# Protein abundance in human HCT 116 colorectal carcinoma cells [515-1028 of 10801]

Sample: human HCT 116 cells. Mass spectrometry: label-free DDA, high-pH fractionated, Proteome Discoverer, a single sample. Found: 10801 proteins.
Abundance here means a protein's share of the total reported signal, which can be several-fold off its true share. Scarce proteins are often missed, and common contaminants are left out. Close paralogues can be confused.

gene name	share (%)
EML4	0.038
FXR1	0.038
KTN1	0.038
API5	0.038
SORD	0.037
PSMD6	0.037
IPO7	0.037
CALU	0.037
FH	0.037
PDLIM5	0.037
LONP1	0.037
PSMD4	0.037
MACROH2A1	0.037
TBCA	0.036
SNRPD3	0.036
GLOD4	0.036
PYGL	0.036
USP7	0.036
ACIN1	0.036
INPP5J	0.036
SRSF2	0.036
RRM2	0.036
NUP210	0.036
PDP1	0.036
EIF3G	0.036
HEATR1	0.035
PES1	0.035
CAPZB	0.035
ANP32B	0.035
PSMC6	0.035
SRM	0.035
ACADVL	0.035
RRP12	0.035
FARSA	0.035
HMGB3	0.035
CDC5L	0.035
DNAJB1	0.035
DDX6	0.035
RCN1	0.035
ATP5PB	0.035
ISYNA1	0.035
CAPNS1	0.035
DBN1	0.035
SART1	0.035
NSF	0.035
CNDP2	0.034
GOT1	0.034
AIMP1	0.034
RTN4	0.034
NOP58	0.034
ERH	0.034
MTA2	0.034
PNP	0.034
SON	0.034
PSMA3	0.034
SSB	0.034
HUWE1	0.034
SMARCA5	0.034
ECPAS	0.034
ERP29	0.034
SFXN1	0.034
BOP1	0.034
ST13	0.034
PFKM	0.034
HECTD1	0.033
BCCIP	0.033
DDOST	0.033
TOP2A	0.033
LASP1	0.033
UNC45A	0.033
APEH	0.033
NSUN2	0.033
ANP32A	0.033
ARF3	0.033
ACACA	0.033
RTCB	0.033
IARS2	0.033
TJP1	0.033
NSFL1C	0.033
EEA1	0.033
PALLD	0.033
TTLL12	0.033
RBBP4	0.033
STAU1	0.033
IDE	0.033
MAPRE1	0.032
DDX24	0.032
PRPF4	0.032
SUB1	0.032
IGF2R	0.032
RBM39	0.032
EPHA2	0.032
HSD17B4	0.032
DSTN	0.031
MCMBP	0.031
PRDX5	0.031
GAPVD1	0.031
ACAT1	0.031
UGGT1	0.031
SRRT	0.031
EWSR1	0.031
IDH1	0.031
POLR2A	0.031
RPN2	0.031
BAZ1B	0.031
SMC4	0.031
UGDH	0.031
CPSF6	0.031
NUP98	0.031
MYL6	0.031
HADHB	0.031
STOML2	0.031
MDC1	0.031
UBA6	0.031
EIF2S3	0.031
MVP	0.031
ELAC2	0.031
CNN2	0.03
EIF3M	0.03
SRP72	0.03
CDC42	0.03
SUPT5H	0.03
POLR2B	0.03
SMC2	0.03
GNL3	0.03
CHCHD3	0.03
LIMA1	0.03
MAGEB2	0.03
SEC23IP	0.03
ADSL	0.03
TXNDC5	0.03
CTNNB1	0.03
USP10	0.03
ATP6V1A	0.03
SRP14	0.03
ABCF2	0.03
BRIX1	0.03
DDX39B	0.03
UBA2	0.03
DIS3	0.029
PPID	0.029
PYGB	0.029
FUS	0.029
SARS1	0.029
DEK	0.029
DNM1L	0.029
UMPS	0.029
PITPNB	0.029
G3BP2	0.029
JUP	0.029
CAPG	0.029
EIF4H	0.029
VPS35	0.029
THOP1	0.029
CSNK2B	0.029
EIF6	0.029
RPS27	0.029
PRPF6	0.029
DNAJA2	0.029
BZW1	0.029
HDGF	0.029
PLCB3	0.029
ALDH7A1	0.028
SNRNP70	0.028
UBE2O	0.028
FTSJ3	0.028
ARPC2	0.028
MTDH	0.028
HAT1	0.028
EXOSC10	0.028
FAT1	0.028
PDS5A	0.028
GLG1	0.028
GPD2	0.028
GRHPR	0.028
YWHAG	0.028
PSME3	0.028
ANXA7	0.028
PSMD8	0.028
SDHA	0.028
PREP	0.028
LETM1	0.028
COTL1	0.028
RPA1	0.028
TXNRD1	0.028
PSMB5	0.028
SMARCC1	0.028
SNRPB	0.028
EIF4E	0.028
SF1	0.028
LRBA	0.028
RPL37A	0.028
ADAM19	0.028
TNPO1	0.028
SNRPA	0.028
HINT1	0.027
PAFAH1B1	0.027
LGALS1	0.027
BCAP31	0.027
KIN	0.027
SUPT6H	0.027
YBX3	0.027
DCTN1	0.027
PSAP	0.027
ACSL3	0.027
PAPSS1	0.027
DLD	0.027
ELOC	0.027
MYO6	0.027
PSMD7	0.027
MIF	0.027
NIBAN2	0.027
SHTN1	0.027
CCDC47	0.027
IMPA1	0.027
BAIAP2	0.027
NFKBIB	0.027
HNRNPUL2	0.027
RPLP1	0.027
PRKAR1A	0.027
ANXA11	0.027
UBE2K	0.027
TCERG1	0.027
FAM120A	0.027
SRP68	0.026
PSMA4	0.026
DLAT	0.026
MED12	0.026
ALDH1A3	0.026
PSMA2	0.026
POP1	0.026
ACSL5	0.026
H1-0	0.026
DNAJB11	0.026
AIFM1	0.026
DYNC1LI1	0.026
RBMX	0.026
EIF2A	0.026
SEPTIN7	0.026
ADNP	0.026
UHRF1	0.026
UBTF	0.026
TOMM40	0.026
EPPK1	0.026
LRRC47	0.026
ABCF1	0.026
MSH6	0.026
SNRPA1	0.026
ESYT1	0.026
PRRC2C	0.026
LMAN1	0.026
AGPS	0.026
EDC4	0.026
RAB14	0.026
TMX1	0.025
MYG1	0.025
CARS1	0.025
PNN	0.025
TK1	0.025
DLST	0.025
PPM1G	0.025
ETFA	0.025
CNOT1	0.025
SRSF3	0.025
HLCS	0.025
RPL19	0.025
RBM25	0.025
NCAPD2	0.025
GOLGB1	0.025
TBL3	0.025
NHERF1	0.025
ARF4	0.025
TXNL1	0.025
CHERP	0.025
ZFR	0.025
IGF2BP2	0.025
SNRNP40	0.024
RFC4	0.024
SART3	0.024
DKC1	0.024
SGTA	0.024
SMCHD1	0.024
CONT_sp	0.024
CD2AP	0.024
CDV3	0.024
BMS1	0.024
BAG2	0.024
VAT1	0.024
DCTPP1	0.024
AK2	0.024
ACTR2	0.024
TRIM72	0.024
DDX3X	0.024
GDI1	0.024
RRP1B	0.024
BAG6	0.024
TP53BP1	0.024
UFD1	0.024
COX4I1	0.024
FUBP3	0.024
DOCK7	0.024
ARPC1B	0.024
TRMT11	0.024
PLOD1	0.024
ACO2	0.024
NAA50	0.024
AFG3L2	0.024
CTTN	0.024
CAPZA1	0.024
DDX23	0.024
HP1BP3	0.024
NDUFS3	0.024
NUP153	0.024
COPS4	0.023
PSIP1	0.023
PSMD5	0.023
TRIM4	0.023
SRSF9	0.023
RPS24	0.023
RBBP7	0.023
VBP1	0.023
CIAPIN1	0.023
WASL	0.023
CORO1C	0.023
SNU13	0.023
LARP1	0.023
CYCS	0.023
FKBP3	0.023
GTF2F2	0.023
CAST	0.023
PPP1R12A	0.023
NAP1L4	0.023
PRPF40A	0.023
TPD52	0.023
FLII	0.023
MRTO4	0.023
POLR1A	0.023
TYMS	0.023
LMAN2	0.023
PFKL	0.023
SLC2A1	0.023
ITPR3	0.023
EHD4	0.023
CSTB	0.022
U2AF1	0.022
RPL22L1	0.022
SARNP	0.022
PSMD14	0.022
DDX54	0.022
LYAR	0.022
PTPN11	0.022
RALY	0.022
CPT1A	0.022
DDX47	0.022
FDXR	0.022
TIMM44	0.022
TCF25	0.022
TPP2	0.022
NOC3L	0.022
VAPA	0.022
ALDH9A1	0.022
PPIF	0.022
ADSS2	0.022
CNN3	0.022
NUP133	0.022
PDAP1	0.022
RBM3	0.022
DRG1	0.022
HSD17B10	0.022
GRSF1	0.022
RPA2	0.022
SYNE2	0.022
MT-CO2	0.021
STAT1	0.021
EPB41L2	0.021
MOV10	0.021
MRPL12	0.021
FAM3C	0.021
SPAG9	0.021
NUDT21	0.021
GFPT1	0.021
ITGA6	0.021
AKR7A2	0.021
NOC2L	0.021
AGL	0.021
SMU1	0.021
FKBP5	0.021
NUCB1	0.021
METAP2	0.021
POR	0.021
SAE1	0.021
CENPF	0.021
APRT	0.021
NCLN	0.021
CORO1B	0.021
DSG2	0.021
MYL12B	0.021
POLDIP3	0.021
NUP205	0.021
TOMM34	0.021
ZNF638	0.021
KIF2C	0.021
USP14	0.021
DST	0.021
SERPINB1	0.021
EHD1	0.021
PMPCB	0.021
NOL8	0.021
PAFAH1B3	0.021
TRMT10C	0.021
TRIP12	0.021
HSPA4L	0.021
PNPT1	0.02
MRPS9	0.02
GNL2	0.02
HPRT1	0.02
CD44	0.02
CAVIN1	0.02
AKR1A1	0.02
RNPEP	0.02
PBK	0.02
UTP15	0.02
KIF11	0.02
CYB5B	0.02
WDR36	0.02
SLIRP	0.02
GFM1	0.02
NCEH1	0.02
CAV1	0.02
AP2B1	0.02
CPSF1	0.02
ROCK2	0.02
ANXA4	0.02
ERO1A	0.02
ARHGAP29	0.02
RBM28	0.02
AP2A1	0.02
COG1	0.02
NPLOC4	0.02
YWHAH	0.02
ATAD3A	0.02
RNF213	0.02
GRPEL1	0.02
TRMT112	0.02
BZW2	0.02
RAP1GDS1	0.02
ASCC3	0.02
ELP1	0.02
PITRM1	0.019
NLN	0.019
PYCR2	0.019
LUC7L2	0.019
AHCTF1	0.019
AP3B1	0.019
NUDT5	0.019
ASPH	0.019
PLS3	0.019
APMAP	0.019
AIMP2	0.019
PDLIM1	0.019
TMED10	0.019
CLINT1	0.019
CRYZ	0.019
SKP1	0.019
VDAC3	0.019
PDLIM7	0.019
RPL39	0.019
OCIAD1	0.019
PPP1CA	0.019
XPO5	0.019
DDX56	0.019
UTP20	0.019
TUBB6	0.019
RDX	0.019
TFG	0.019
TSR1	0.019
PCMT1	0.019
SRP54	0.019
PSMB7	0.019
TECR	0.019
PDHA1	0.019
DNTTIP2	0.019
TWF1	0.019
ME2	0.019
RBM8A	0.019
RBM12	0.019
CCAR1	0.019
MYH10	0.019
ZC3HAV1	0.019
KIF4A	0.019
DPM1	0.019
PGM2	0.019
HNRNPH3	0.019
DCTN2	0.019
ANKRD17	0.019
MYO1B	0.019
MAPK1	0.019
SYMPK	0.019
RFC5	0.019
MRPS22	0.019
COPS2	0.019
PGAM5	0.018
TRRAP	0.018
UBR5	0.018
BANF1	0.018
HK2	0.018
PRRC2A	0.018
ANLN	0.018
HELLS	0.018
SRPRB	0.018
IPO4	0.018
NAA10	0.018
IDH3B	0.018
PSPC1	0.018